Title: Proteins in conditioned medium of primary mouse hepatocytes from Ddx49-floxed control mice after oleic and palmitic acid exposure [1-237 of 2855]

Primary hepatocytes were isolated from control mice carrying floxed Ddx49 alleles without the hepatocyte-specific deletion. They were exposed to a mix of oleic and palmitic acids for 24 hours to mimic fatty-liver lipid overload. The medium was then cleared of debris, concentrated and analysed by data-independent acquisition mass spectrometry. DDX49 is a DEAD-box RNA helicase, and the study asks which hepatocyte-secreted factors it controls that could activate hepatic stellate cells.

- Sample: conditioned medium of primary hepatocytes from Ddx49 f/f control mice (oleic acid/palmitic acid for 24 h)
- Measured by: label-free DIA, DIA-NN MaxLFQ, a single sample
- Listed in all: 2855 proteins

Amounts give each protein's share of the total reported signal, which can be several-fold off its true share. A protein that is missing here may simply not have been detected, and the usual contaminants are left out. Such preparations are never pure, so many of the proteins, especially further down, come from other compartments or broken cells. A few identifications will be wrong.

1. C3 – Complement C3 [P01027]; 34000 ppm, usual location: secreted and cell surface
2. Uox – Uricase [P25688]; 33000 ppm, usual location: peroxisome and mitochondrion
3. H4c1 – Histone H4 [P62806]; 28000 ppm, usual location: nucleus and chromosome
4. Got2 – Aspartate aminotransferase, mitochondrial [P05202]; 19000 ppm, usual location: mitochondrion and cell membrane
5. H2bc7/H2bc14/H2bc3/… – Histone H2B type 1-F/J/L [P10853]; 14000 ppm, usual location: nucleus and chromosome
6. H3-5/H3c1/H3c2/… – Histone H3.3C [P02301]; 13000 ppm, usual location: nucleus and chromosome
7. Krt8 – Keratin, type II cytoskeletal 8 [P11679]; 13000 ppm, usual location: cytoplasm and nucleus
8. Fabp1 – Fatty acid-binding protein, liver [P12710]; 13000 ppm, usual location: cytoplasm
9. Rgn – Regucalcin [Q64374]; 12000 ppm, usual location: cytoplasm
10. Hspe1 – 10 kDa heat shock protein, mitochondrial [Q64433]; 12000 ppm, usual location: mitochondrion
11. P4hb – Protein disulfide-isomerase [P09103]; 11000 ppm, usual location: endoplasmic reticulum and melanosome
12. Apoe – Apolipoprotein E [P08226]; 11000 ppm, usual location: secreted and extracellular space
13. Hspa5 – Endoplasmic reticulum chaperone BiP [P20029]; 11000 ppm, usual location: endoplasmic reticulum and melanosome
14. Mup17/Mup1/Mup2 – Major urinary protein 17 [B5X0G2]; 10000 ppm, usual location: secreted
15. Clu – Clusterin [Q06890]; 10000 ppm, usual location: secreted and nucleus
16. Cp – Ceruloplasmin [Q61147]; 9800 ppm, usual location: secreted
17. Ca3 – Carbonic anhydrase 3 [P16015]; 9300 ppm, usual location: cytoplasm
18. Krt18 – Keratin, type I cytoskeletal 18 [P05784]; 8800 ppm, usual location: nucleus and cytoplasm
19. Arg1 – Arginase-1 [Q61176]; 8000 ppm, usual location: cytoplasm and cytoplasmic granule
20. Prdx1 – Peroxiredoxin-1 [P35700]; 7900 ppm, usual location: cytoplasm
21. Haao – 3-hydroxyanthranilate 3,4-dioxygenase [Q78JT3]; 7800 ppm, usual location: cytoplasm and cytosol
22. Cfh – Complement factor H [P06909]; 7600 ppm, usual location: secreted
23. Ces1d – Carboxylesterase 1D [Q8VCT4]; 7400 ppm, usual location: endoplasmic reticulum and cytoplasm
24. Atp5f1a – ATP synthase F(1) complex subunit alpha, mitochondrial [Q03265]; 7400 ppm, usual location: mitochondrion and cell membrane
25. Pdia3 – Protein disulfide-isomerase A3 [P27773]; 7300 ppm, usual location: endoplasmic reticulum and melanosome
26. Mdh2 – Malate dehydrogenase, mitochondrial [P08249]; 7200 ppm, usual location: mitochondrion
27. H2az1/H2az2/H2ac20/… – Histone H2A.Z [P0C0S6]; 7100 ppm, usual location: nucleus and chromosome
28. H1-4 – Histone H1.4 [P43274]; 6500 ppm, usual location: nucleus and chromosome
29. Ces1c – Carboxylesterase 1C [P23953]; 6400 ppm, usual location: endoplasmic reticulum
30. Fn1 – Fibronectin [P11276]; 6300 ppm, usual location: secreted and extracellular space
31. Hpd – 4-hydroxyphenylpyruvate dioxygenase [P49429]; 6200 ppm, usual location: cytoplasm and endoplasmic reticulum
32. Hsp90b1 – Endoplasmin [P08113]; 6100 ppm, usual location: endoplasmic reticulum and sarcoplasmic reticulum lumen
33. Got1 – Aspartate aminotransferase, cytoplasmic [P05201]; 6000 ppm, usual location: cytoplasm
34. Atp5f1b – ATP synthase F(1) complex catalytic subunit beta, mitochondrial [P56480]; 5700 ppm, usual location: mitochondrion
35. Adh1 – Alcohol dehydrogenase 1 [P00329]; 5600 ppm, usual location: cytoplasm
36. Ppia – Peptidyl-prolyl cis-trans isomerase A [P17742]; 5500 ppm, usual location: cytoplasm and secreted
37. Cyb5a – Cytochrome b5 [P56395]; 5500 ppm, usual location: endoplasmic reticulum and microsome membrane
38. Calr – Calreticulin [P14211]; 5500 ppm, usual location: endoplasmic reticulum and cytoplasm
39. Mdh1 – Malate dehydrogenase, cytoplasmic [P14152]; 5300 ppm, usual location: cytoplasm and cytosol
40. Cps1 – Carbamoyl-phosphate synthase [ammonia], mitochondrial [Q8C196]; 5100 ppm, usual location: mitochondrion and nucleus
41. C4b – Complement C4-B [P01029]; 5100 ppm, usual location: secreted and cell surface
42. Bhmt – Betaine--homocysteine S-methyltransferase 1 [O35490]; 4900 ppm, usual location: cytoplasm and cytosol
43. Lmna – Prelamin-A/C [P48678]; 4500 ppm, usual location: nucleus and nucleoplasm
44. Dmgdh – Dimethylglycine dehydrogenase, mitochondrial [Q9DBT9]; 4400 ppm, usual location: mitochondrion
45. Cfb – Complement factor B [P04186]; 4400 ppm, usual location: secreted and cell surface
46. Ak2 – Adenylate kinase 2, mitochondrial [Q9WTP6]; 4400 ppm, usual location: mitochondrion
47. Sod1 – Superoxide dismutase [Cu-Zn] [P08228]; 4300 ppm, usual location: cytoplasm and nucleus
48. Atp5pf – ATP synthase peripheral stalk subunit F6, mitochondrial [P97450]; 4200 ppm, usual location: mitochondrion
49. Igfbp1 – Insulin-like growth factor-binding protein 1 [P47876]; 4100 ppm, usual location: secreted
50. Cycs – Cytochrome c, somatic [P62897]; 4100 ppm, usual location: mitochondrion
51. Fbp1 – Fructose-1,6-bisphosphatase 1 [Q9QXD6]; 4000 ppm
52. Hspa8 – Heat shock cognate 71 kDa protein [P63017]; 4000 ppm, usual location: cytoplasm and melanosome
53. Mup3 – Major urinary protein 3 [P04939]; 4000 ppm, usual location: secreted
54. Otc – Ornithine transcarbamylase, mitochondrial [P11725]; 3900 ppm, usual location: mitochondrion
55. Aldob – Fructose-bisphosphate aldolase B [Q91Y97]; 3900 ppm, usual location: cytoplasm and cytosol
56. Ppib – Peptidyl-prolyl cis-trans isomerase B [P24369]; 3800 ppm, usual location: endoplasmic reticulum and melanosome
57. Asl – Argininosuccinate lyase [Q91YI0]; 3800 ppm
58. Cox6b1 – Cytochrome c oxidase subunit 6B1 [P56391]; 3800 ppm, usual location: mitochondrion
59. Hal – Histidine ammonia-lyase [P35492]; 3800 ppm
60. Mat1a – S-adenosylmethionine synthase isoform type-1 [Q91X83]; 3800 ppm
61. Sord – Sorbitol dehydrogenase [Q64442]; 3700 ppm, usual location: mitochondrion and cell projection
62. Actb/Actg1 – Actin, cytoplasmic 1 [P60710]; 3700 ppm, usual location: cytoplasm and cytoskeleton
63. Mttp – Microsomal triglyceride transfer protein large subunit [O08601]; 3700 ppm, usual location: endoplasmic reticulum and Golgi
64. Aldh1l1 – Cytosolic 10-formyltetrahydrofolate dehydrogenase [Q8R0Y6]; 3500 ppm, usual location: cytoplasm and cytosol
65. Ces3a/Ces3b – Carboxylesterase 3A [Q63880]; 3500 ppm, usual location: endoplasmic reticulum
66. Prdx6 – Peroxiredoxin-6 [O08709]; 3400 ppm, usual location: cytoplasm and lysosome
67. Gstm1 – Glutathione S-transferase Mu 1 [P10649]; 3300 ppm, usual location: cytoplasm
68. Psap – Prosaposin [Q61207]; 3300 ppm, usual location: secreted and lysosome
69. H1-0 – Histone H1.0 [P10922]; 3300 ppm, usual location: nucleus and chromosome
70. Cox5b – Cytochrome c oxidase subunit 5B, mitochondrial [P19536]; 3200 ppm, usual location: mitochondrion
71. Serpina3k – Serine protease inhibitor A3K [P07759]; 3200 ppm, usual location: secreted
72. Acox1 – Peroxisomal acyl-coenzyme A oxidase 1 [Q9R0H0]; 3200 ppm, usual location: peroxisome
73. Rrbp1 – Ribosome-binding protein 1 [Q99PL5]; 3200 ppm, usual location: endoplasmic reticulum
74. Ass1 – Argininosuccinate synthase [P16460]; 3100 ppm, usual location: cytoplasm and cytosol
75. Rida – 2-iminobutanoate/2-iminopropanoate deaminase [P52760]; 3100 ppm, usual location: cytoplasm and nucleus
76. Macroh2a1 – Core histone macro-H2A.1 [Q9QZQ8]; 3000 ppm, usual location: nucleus and chromosome
77. Pdia4 – Protein disulfide-isomerase A4 [P08003]; 3000 ppm, usual location: endoplasmic reticulum and melanosome
78. Mup1/Mup2 – Major urinary protein 1 [P11588]; 3000 ppm, usual location: secreted
79. Ahcy – Adenosylhomocysteinase [P50247]; 3000 ppm, usual location: cytoplasm and melanosome
80. Hgd – Homogentisate 1,2-dioxygenase [O09173]; 2900 ppm
81. Azgp1 – Zinc-alpha-2-glycoprotein [Q64726]; 2800 ppm, usual location: secreted
82. Ces1f – Carboxylesterase 1F [Q91WU0]; 2800 ppm, usual location: lipid droplet and cytoplasm
83. H1-2 – Histone H1.2 [P15864]; 2700 ppm, usual location: nucleus and chromosome
84. Cat – Catalase [P24270]; 2600 ppm, usual location: peroxisome
85. Rpl4 – Large ribosomal subunit protein uL4 [Q9D8E6]; 2600 ppm, usual location: cytoplasm
86. Tst – Thiosulfate sulfurtransferase [P52196]; 2600 ppm, usual location: mitochondrion
87. Ces1 – Liver carboxylesterase 1 [Q8VCC2]; 2600 ppm, usual location: endoplasmic reticulum and cytoplasm
88. Prdx4 – Peroxiredoxin-4 [O08807]; 2500 ppm, usual location: cytoplasm and endoplasmic reticulum
89. Pygl – Glycogen phosphorylase, liver form [Q9ET01]; 2500 ppm, usual location: cytoplasm and cytosol
90. Nid1 – Nidogen-1 [P10493]; 2500 ppm, usual location: secreted and extracellular space
91. Fasn – Fatty acid synthase [P19096]; 2400 ppm, usual location: cytoplasm and melanosome
92. Ces2a – Pyrethroid hydrolase Ces2a [Q8QZR3]; 2400 ppm, usual location: microsome
93. Inhca – Inhibitor of carbonic anhydrase [Q9DBD0]; 2400 ppm, usual location: secreted
94. Selenbp1/Selenbp2 – Methanethiol oxidase [P17563]; 2300 ppm, usual location: nucleus and cytoplasm
95. Rps27a – Ubiquitin-ribosomal protein eS31 fusion protein [P62983]; 2300 ppm, usual location: cytoplasm and nucleus
96. Pdcd11 – Protein RRP5 homolog [Q6NS46]; 2300 ppm, usual location: nucleus and nucleolus
97. Agt – Angiotensinogen [P11859]; 2200 ppm, usual location: secreted
98. Ldha – L-lactate dehydrogenase A chain [P06151]; 2200 ppm, usual location: cytoplasm
99. Gpx1 – Glutathione peroxidase 1 [P11352]; 2200 ppm, usual location: cytoplasm and mitochondrion
100. Mug1/Mug2 – Murinoglobulin-1 [P28665]; 2200 ppm, usual location: secreted
101. Aifm1 – Apoptosis-inducing factor 1, mitochondrial [Q9Z0X1]; 2100 ppm, usual location: mitochondrion and cytoplasm
102. Prdx3 – Thioredoxin-dependent peroxide reductase, mitochondrial [P20108]; 2100 ppm, usual location: mitochondrion and cytoplasm
103. Suox – Sulfite oxidase, mitochondrial [Q8R086]; 2100 ppm, usual location: mitochondrion
104. Dbi – Acyl-CoA-binding protein [P31786]; 2100 ppm, usual location: endoplasmic reticulum and Golgi
105. Aldh7a1 – Alpha-aminoadipic semialdehyde dehydrogenase [Q9DBF1]; 2100 ppm, usual location: cytoplasm and cytosol
106. Prag1 – Inactive tyrosine-protein kinase PRAG1 [Q571I4]; 2100 ppm, usual location: cytoplasm and nucleus
107. Ctsl – Procathepsin L [P06797]; 2100 ppm, usual location: lysosome and apical cell membrane
108. Hspd1 – 60 kDa heat shock protein, mitochondrial [P63038]; 2100 ppm, usual location: mitochondrion
109. Eef1a1/Eef1a2 – Elongation factor 1-alpha 1 [P10126]; 2000 ppm, usual location: cytoplasm and nucleus
110. Hsp90ab1 – Heat shock protein HSP 90-beta [P11499]; 2000 ppm, usual location: cytoplasm and melanosome
111. Sptan1 – Spectrin alpha chain, non-erythrocytic 1 [P16546]; 2000 ppm, usual location: cytoplasm and cytoskeleton
112. Pcbd1 – Pterin-4-alpha-carbinolamine dehydratase [P61458]; 1900 ppm, usual location: cytoplasm and nucleus
113. Cpb2 – Carboxypeptidase B2 [Q9JHH6]; 1900 ppm, usual location: secreted
114. Prdx5 – Peroxiredoxin-5, mitochondrial [P99029]; 1900 ppm, usual location: mitochondrion and cytoplasm
115. Pdia6 – Protein disulfide-isomerase A6 [Q922R8]; 1900 ppm, usual location: endoplasmic reticulum and cell membrane
116. Qsox1 – Sulfhydryl oxidase 1 [Q8BND5]; 1900 ppm, usual location: Golgi and secreted
117. Sema4b – Semaphorin-4B [Q62179]; 1800 ppm, usual location: membrane
118. Fkbp2 – Peptidyl-prolyl cis-trans isomerase FKBP2 [P45878]; 1800 ppm, usual location: endoplasmic reticulum
119. Serping1 – Plasma protease C1 inhibitor [P97290]; 1800 ppm, usual location: secreted
120. Hadh – Hydroxyacyl-coenzyme A dehydrogenase, mitochondrial [Q61425]; 1800 ppm, usual location: mitochondrion and nucleus
121. Txndc5 – Thioredoxin domain-containing protein 5 [Q91W90]; 1800 ppm, usual location: endoplasmic reticulum
122. Nme1/Nme2 – Nucleoside diphosphate kinase A [P15532]; 1800 ppm, usual location: cytoplasm and nucleus
123. Fah – Fumarylacetoacetase [P35505]; 1800 ppm
124. Sardh – Sarcosine dehydrogenase, mitochondrial [Q99LB7]; 1800 ppm, usual location: mitochondrion
125. Prkcsh – Glucosidase 2 subunit beta [O08795]; 1700 ppm, usual location: endoplasmic reticulum
126. Gnmt – Glycine N-methyltransferase [Q9QXF8]; 1700 ppm, usual location: cytoplasm
127. Ugp2 – UTP--glucose-1-phosphate uridylyltransferase [Q91ZJ5]; 1700 ppm, usual location: cytoplasm
128. Pigr – Polymeric immunoglobulin receptor [O70570]; 1700 ppm, usual location: cell membrane and secreted
129. Scp2 – Sterol carrier protein 2 [P32020]; 1700 ppm, usual location: cytoplasm and peroxisome
130. Cfi – Complement factor I [Q61129]; 1700 ppm, usual location: secreted and extracellular space
131. Ganab – Neutral alpha-glucosidase AB [Q8BHN3]; 1600 ppm, usual location: endoplasmic reticulum and Golgi
132. Gsta3 – Glutathione S-transferase A3 [P30115]; 1600 ppm, usual location: cytoplasm
133. Hnrnpa2b1 – Heterogeneous nuclear ribonucleoproteins A2/B1 [O88569]; 1600 ppm, usual location: nucleus and nucleoplasm
134. Acadl – Long-chain specific acyl-CoA dehydrogenase, mitochondrial [P51174]; 1500 ppm, usual location: mitochondrion
135. Glud1 – Glutamate dehydrogenase 1, mitochondrial [P26443]; 1500 ppm, usual location: mitochondrion and endoplasmic reticulum
136. Eno1 – Alpha-enolase [P17182]; 1500 ppm, usual location: cytoplasm and cell membrane
137. Nrxn1 – Neurexin-1 [Q9CS84]; 1500 ppm, usual location: presynaptic cell membrane
138. Nit2 – Omega-amidase NIT2 [Q9JHW2]; 1500 ppm, usual location: cytoplasm
139. Ctsb – Cathepsin B [P10605]; 1500 ppm, usual location: lysosome and melanosome
140. Sgta – Small glutamine-rich tetratricopeptide repeat-containing protein alpha [Q8BJU0]; 1500 ppm, usual location: cytoplasm and nucleus
141. Pecr – Peroxisomal trans-2-enoyl-CoA reductase [Q99MZ7]; 1500 ppm, usual location: peroxisome
142. Eef2 – Elongation factor 2 [P58252]; 1400 ppm, usual location: cytoplasm and nucleus
143. Hnrnpu – Heterogeneous nuclear ribonucleoprotein U [Q8VEK3]; 1400 ppm, usual location: nucleus and chromosome
144. Gpt – Alanine aminotransferase 1 [Q8QZR5]; 1400 ppm, usual location: cytoplasm
145. Acaa2 – 3-ketoacyl-CoA thiolase, mitochondrial [Q8BWT1]; 1400 ppm, usual location: mitochondrion
146. Abhd14b – Putative protein-lysine deacylase ABHD14B [Q8VCR7]; 1400 ppm, usual location: cytoplasm and nucleus
147. Mbl2 – Mannose-binding protein C [P41317]; 1400 ppm, usual location: secreted
148. Lcn2 – Neutrophil gelatinase-associated lipocalin [P11672]; 1400 ppm, usual location: secreted and cytoplasmic granule lumen
149. Gapdh – Glyceraldehyde-3-phosphate dehydrogenase [P16858]; 1400 ppm, usual location: cytoplasm and cytosol
150. Hnrnpk – Heterogeneous nuclear ribonucleoprotein K [P61979]; 1400 ppm, usual location: cytoplasm and nucleus
151. Ces2e – Pyrethroid hydrolase Ces2e [Q8BK48]; 1400 ppm, usual location: microsome
152. Rpl7a – Large ribosomal subunit protein eL8 [P12970]; 1300 ppm, usual location: cytoplasm
153. Vcp – Transitional endoplasmic reticulum ATPase [Q01853]; 1300 ppm, usual location: cytoplasm and cytosol
154. Serpina3n – Serine protease inhibitor A3N [Q91WP6]; 1300 ppm, usual location: secreted
155. Lap3 – Cytosol aminopeptidase [Q9CPY7]; 1300 ppm, usual location: cytoplasm
156. Glo1 – Lactoylglutathione lyase [Q9CPU0]; 1300 ppm
157. Kyat3 – Kynurenine--oxoglutarate transaminase 3 [Q71RI9]; 1300 ppm
158. Atp5f1d – ATP synthase F(1) complex subunit delta, mitochondrial [Q9D3D9]; 1300 ppm, usual location: mitochondrion
159. Cd14 – Monocyte differentiation antigen CD14 [P10810]; 1300 ppm, usual location: cell membrane and secreted
160. F10 – Coagulation factor X [O88947]; 1300 ppm, usual location: secreted
161. Lactb2 – Endoribonuclease LACTB2 [Q99KR3]; 1300 ppm, usual location: mitochondrion
162. Atat1 – Alpha-tubulin N-acetyltransferase 1 [Q8K341]; 1300 ppm, usual location: cytoplasm and membrane
163. Tkt – Transketolase [P40142]; 1300 ppm
164. Igfbp2 – Insulin-like growth factor-binding protein 2 [P47877]; 1300 ppm, usual location: secreted
165. Pgm1 – Phosphoglucomutase-1 [Q9D0F9]; 1300 ppm, usual location: cytoplasm
166. Zdbf2 – DBF4-type zinc finger-containing protein 2 homolog [Q5SS00]; 1200 ppm
167. Afm – Afamin [O89020]; 1200 ppm, usual location: secreted
168. Actn4 – Alpha-actinin-4 [P57780]; 1200 ppm, usual location: nucleus and cytoplasm
169. Nucb1 – Nucleobindin-1 [Q02819]; 1200 ppm, usual location: Golgi and cytoplasm
170. Khk – Ketohexokinase [P97328]; 1200 ppm
171. Fgl1 – Fibrinogen-like protein 1 [Q71KU9]; 1200 ppm, usual location: secreted
172. H1-5 – Histone H1.5 [P43276]; 1200 ppm, usual location: nucleus and chromosome
173. Mogs – Mannosyl-oligosaccharide glucosidase [Q80UM7]; 1200 ppm, usual location: endoplasmic reticulum
174. Cth – Cystathionine gamma-lyase [Q8VCN5]; 1200 ppm, usual location: cytoplasm
175. Plekhh2 – Pleckstrin homology domain-containing family H member 2 [Q8C115]; 1200 ppm, usual location: cytoplasm and cytoskeleton
176. Uqcrfs1 – Cytochrome b-c1 complex subunit Rieske, mitochondrial [Q9CR68]; 1200 ppm, usual location: mitochondrion
177. Ttc36 – Tetratricopeptide repeat protein 36 [Q8VBW8]; 1200 ppm
178. Serpinf1 – Pigment epithelium-derived factor [P97298]; 1200 ppm, usual location: secreted and melanosome
179. Mup2 – Major urinary protein 2 [P11589]; 1100 ppm, usual location: secreted
180. H2ac20/Hist2h2aa1 – Histone H2A type 2-C [Q64523]; 1100 ppm, usual location: nucleus and chromosome
181. Sod2 – Superoxide dismutase [Mn], mitochondrial [P09671]; 1100 ppm, usual location: mitochondrion
182. Dld – Dihydrolipoyl dehydrogenase, mitochondrial [O08749]; 1100 ppm, usual location: mitochondrion and nucleus
183. Lmnb2 – Lamin-B2 [P21619]; 1100 ppm, usual location: nucleus
184. Eci1 – Enoyl-CoA delta isomerase 1, mitochondrial [P42125]; 1100 ppm, usual location: mitochondrion
185. H2-D1 – H-2 class I histocompatibility antigen, D-B alpha chain [P01899]; 1100 ppm, usual location: membrane
186. Pebp1 – Phosphatidylethanolamine-binding protein 1 [P70296]; 1100 ppm, usual location: cytoplasm
187. Msra – Mitochondrial peptide methionine sulfoxide reductase [Q9D6Y7]; 1100 ppm, usual location: mitochondrion and cytoplasm
188. Cnpy2 – Protein canopy homolog 2 [Q9QXT0]; 1000 ppm, usual location: endoplasmic reticulum
189. Lmnb1 – Lamin-B1 [P14733]; 1000 ppm, usual location: nucleus
190. Myl12b – Myosin regulatory light chain 12B [Q3THE2]; 1000 ppm
191. Manf – Mesencephalic astrocyte-derived neurotrophic factor [Q9CXI5]; 1000 ppm, usual location: secreted and endoplasmic reticulum
192. Ndufv2 – NADH dehydrogenase [ubiquinone] flavoprotein 2, mitochondrial [Q9D6J6]; 980 ppm, usual location: mitochondrion
193. Nme2 – Nucleoside diphosphate kinase B [Q01768]; 970 ppm, usual location: cytoplasm and cell projection
194. Hrg – Histidine-rich glycoprotein [Q9ESB3]; 960 ppm, usual location: secreted
195. Rpl23a – Large ribosomal subunit protein uL23 [P62751]; 960 ppm, usual location: cytoplasm and nucleus
196. Rplp2 – Large ribosomal subunit protein P2 [P99027]; 940 ppm
197. Rpl5 – Large ribosomal subunit protein uL18 [P47962]; 940 ppm, usual location: cytoplasm and nucleus
198. Hyou1 – Hypoxia up-regulated protein 1 [Q9JKR6]; 940 ppm, usual location: endoplasmic reticulum
199. Uggt1 – UDP-glucose:glycoprotein glucosyltransferase 1 [Q6P5E4]; 940 ppm, usual location: endoplasmic reticulum
200. H2-Q10 – H-2 class I histocompatibility antigen, Q10 alpha chain [P01898]; 920 ppm, usual location: membrane
201. Tkfc – Triokinase/FMN cyclase [Q8VC30]; 920 ppm
202. Nherf1 – Na(+)/H(+) exchange regulatory cofactor NHE-RF1 [P70441]; 920 ppm, usual location: cytoplasm and apical cell membrane
203. Eef1d – Elongation factor 1-delta [P57776]; 910 ppm, usual location: nucleus
204. Rpl6 – Large ribosomal subunit protein eL6 [P47911]; 900 ppm, usual location: cytoplasm and cytosol
205. Txn – Thioredoxin [P10639]; 900 ppm, usual location: nucleus and cytoplasm
206. Uroc1 – Urocanate hydratase [Q8VC12]; 890 ppm
207. Serbp1 – SERPINE1 mRNA-binding protein 1 [Q9CY58]; 890 ppm, usual location: cytoplasm and nucleus
208. Actbl2 – Beta-actin-like protein 2 [Q8BFZ3]; 890 ppm, usual location: cytoplasm and cytoskeleton
209. Pon1 – Serum paraoxonase/arylesterase 1 [P52430]; 890 ppm, usual location: secreted and extracellular space
210. Ncl – Nucleolin [P09405]; 880 ppm, usual location: nucleus and nucleolus
211. Adk – Adenosine kinase [P55264]; 880 ppm, usual location: nucleus and cytoplasm
212. Thbs1 – Thrombospondin-1 [P35441]; 880 ppm, usual location: secreted and cell surface
213. Tpi1 – Triosephosphate isomerase [P17751]; 870 ppm, usual location: cytoplasm
214. Acat2 – Acetyl-CoA acetyltransferase, cytosolic [Q8CAY6]; 850 ppm, usual location: cytoplasm and cytosol
215. Hsp90aa1 – Heat shock protein HSP 90-alpha [P07901]; 840 ppm, usual location: nucleus and cytoplasm
216. Gpd1 – Glycerol-3-phosphate dehydrogenase [NAD(+)], cytoplasmic [P13707]; 820 ppm, usual location: cytoplasm
217. Hagh – Hydroxyacylglutathione hydrolase, mitochondrial [Q99KB8]; 820 ppm, usual location: mitochondrion and cytoplasm
218. Inmt – Indolethylamine N-methyltransferase [P40936]; 820 ppm, usual location: cytoplasm
219. Pabpc1 – Polyadenylate-binding protein 1 [P29341]; 810 ppm, usual location: cytoplasm and stress granule
220. Myh9 – Myosin-9 [Q8VDD5]; 800 ppm, usual location: cytoplasm and cytoskeleton
221. Adh5 – Alcohol dehydrogenase class-3 [P28474]; 800 ppm, usual location: cytoplasm
222. Serpine1 – Plasminogen activator inhibitor 1 [P22777]; 800 ppm, usual location: secreted
223. Ddb1 – DNA damage-binding protein 1 [Q3U1J4]; 800 ppm, usual location: cytoplasm and nucleus
224. Ndufs4 – NADH dehydrogenase [ubiquinone] iron-sulfur protein 4, mitochondrial [Q9CXZ1]; 800 ppm, usual location: mitochondrion
225. Gsta4 – Glutathione S-transferase A4 [P24472]; 790 ppm, usual location: cytoplasm
226. Gpi – Glucose-6-phosphate isomerase [P06745]; 790 ppm, usual location: cytoplasm and secreted
227. H6pd – GDH/6PGL endoplasmic bifunctional protein [Q8CFX1]; 780 ppm, usual location: endoplasmic reticulum
228. Erap1 – Endoplasmic reticulum aminopeptidase 1 [Q9EQH2]; 780 ppm, usual location: endoplasmic reticulum
229. Alad – Delta-aminolevulinic acid dehydratase [P10518]; 780 ppm, usual location: cytoplasm and cytosol
230. Rarres2 – Retinoic acid receptor responder protein 2 [Q9DD06]; 770 ppm, usual location: secreted
231. Selenop – Selenoprotein P [P70274]; 770 ppm, usual location: secreted
232. Rps3 – Small ribosomal subunit protein uS3 [P62908]; 760 ppm, usual location: cytoplasm and nucleus
233. Ces3b – Carboxylesterase 3B [Q8VCU1]; 760 ppm, usual location: endoplasmic reticulum
234. Tcn2 – Transcobalamin-2 [O88968]; 760 ppm, usual location: secreted
235. Ndufa7 – NADH dehydrogenase [ubiquinone] 1 alpha subcomplex subunit 7 [Q9Z1P6]; 760 ppm, usual location: mitochondrion
236. Proc – Vitamin K-dependent protein C [P33587]; 750 ppm, usual location: secreted and Golgi
237. Lgi1 – Leucine-rich glioma-inactivated protein 1 [Q9JIA1]; 750 ppm, usual location: secreted and synapse

Classic hepatocyte-secreted plasma proteins are prominent, including complement C3, factors B and H and C4-B, ceruloplasmin, apolipoprotein E, clusterin, fibronectin, IGFBP1 and major urinary proteins. Equally abundant are intracellular proteins such as histones, uricase, mitochondrial aminotransferase and ATP synthase subunits, and cytosolic liver enzymes such as arginase-1 and regucalcin. This points to substantial release from damaged or dying cells, so not every protein detected in the medium is actively secreted.